COX6 – Cytochrome c oxidase subunit 6, mitochondrial in Saccharomyces cerevisiae

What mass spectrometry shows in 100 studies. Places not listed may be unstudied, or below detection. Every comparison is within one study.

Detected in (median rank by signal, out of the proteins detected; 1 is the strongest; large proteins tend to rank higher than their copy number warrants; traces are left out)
  colonies; no. 28 of 2500 (1 study)
  meiotic cells; no. 240 of 2600 (1 study)
  cultured cells; no. 650 of 3000 (79 studies, middle half 340 to 1000)
  yeast bread (Triticum aestivum with Saccharomyces cerevisiae); no. 670 of 1400 (1 study)

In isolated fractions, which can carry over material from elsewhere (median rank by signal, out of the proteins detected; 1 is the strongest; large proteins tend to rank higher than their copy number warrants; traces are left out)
  cultured cells, mitochondria; no. 55 of 2600 (7 studies, 22 to 190)
  cultured cells, nucleus; no. 120 of 3300 (1 study)
  cultured cells, 3,000 g pellet; no. 200 of 3900 (1 study)
  cultured cells, 1,000 g pellet; no. 250 of 3900 (1 study)
  cultured cells, vacuoles; no. 360 of 2000 (2 studies, 220 to 500)
  cultured cells, 6,000 g pellet; no. 550 of 4000 (1 study)
  cultured cells, insoluble fraction; no. 460 of 2800 (1 study)
  cultured cells, soluble fraction; no. 460 of 2700 (1 study)
  cultured cells, ER membranes, Elo3 immunoisolation; no. 600 of 2100 (1 study)
  cultured cells, ER membranes, Rtn1 immunoisolation; no. 680 of 2300 (1 study)

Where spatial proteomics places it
  mitochondrion; yeast cells

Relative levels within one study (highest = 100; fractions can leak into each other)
  fractions of cultured cells: carbonate-washed membranes 100, whole 57, ER membranes, Rtn1 immunoisolation 40, crude membranes 37
  fractions of cultured cells: 30 kDa filter retentate 100, 100 kDa filter retentate 54, 50 kDa filter retentate 39
  fractions of cultured cells: 3,000 g pellet 100, 1,000 g pellet 75, 6,000 g pellet 25, 12,000 g pellet 1

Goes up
  Hsf1 depletion with Msn2/Msn4 deletion vs wild type, at 42 °C for 60 min, in Saccharomyces cerevisiae cells: 1.7× (n=3)
  2 h glycerol at 37°C vs glucose, wild type, in Saccharomyces cerevisiae BY4741 cells: 1.8× (n=4)
  ethanol vs glucose as carbon source, wild type, in Saccharomyces cerevisiae cells: 5.7× (n=4)
  oleate vs glucose as carbon source, in whole cells of Saccharomyces cerevisiae strain BY4741: 2.4× (n=4)
  prior heat shock vs no heat shock, 1 h glucose starvation, in haploid Saccharomyces cerevisiae cells grown in SCD medium: 1.6× (n=4)

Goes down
  37 °C for 30 min then recovery at 25 °C vs 25 °C, in soluble fraction of Saccharomyces cerevisiae cultures: 3.2× (n=3)
  12 °C vs 30 °C, in Saccharomyces cerevisiae bioethanol strain Ethanol Red grown in anaerobic glucose-limited chemostats: 14× (n=3)
  ups1Δ vs wild type, in Saccharomyces cerevisiae cells grown in synthetic complete glucose medium: 7.1× (n=4)
  Hsf1 depletion with Msn2/Msn4 deletion vs wild type, at 37 °C for 60 min, in Saccharomyces cerevisiae cells: 1.9× (n=3)
  2 h recovery vs YPE growth, wild type, in Saccharomyces cerevisiae cells: 2.1× (n=3)
  PMR1 deletion vs wild type, in Saccharomyces cerevisiae cells grown on synthetic minimal glucose medium for 24 h: 1.8× (n=3)
  atg13 deletion vs wild type, both under nitrogen starvation, in Saccharomyces cerevisiae W303-derived yeast cells: 1.7× (n=3)
  atg13 pho81 double deletion vs wild type, both under nitrogen starvation, in Saccharomyces cerevisiae W303-derived yeast cells: 1.7× (n=3)
  8 mM DTT (2 h) vs untreated, in whole-cell homogenate of Saccharomyces cerevisiae (strain SSY122) cells grown in SCD medium: 2.1× (n=3)

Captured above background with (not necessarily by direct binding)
  Mic60-PA pull-down vs untagged wild-type control, in Protein A affinity purifications from Saccharomyces cerevisiae mitochondria: 4.2× (n=4)
  intermembrane space APEX vs no APEX, wild type, in streptavidin pull-downs of biotinylated proteins from isolated mitochondria of Saccharomyces cerevisiae: 4.7× (n=4)
  Aim11-HA pull-down vs empty vector, in anti-HA immunoprecipitates from isolated mitochondria of Saccharomyces cerevisiae: 35× (n=2)

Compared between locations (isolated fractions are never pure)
  Elo3-isolated ER membranes vs whole cell lysate, in Saccharomyces cerevisiae cells expressing Elo3 bait grown in SCD complete medium: 2.9× higher (n=3)
  Rtn1-isolated ER membranes vs whole cell lysate, in Saccharomyces cerevisiae cells expressing Rtn1 bait grown in SCD complete medium: 2.7× higher (n=3)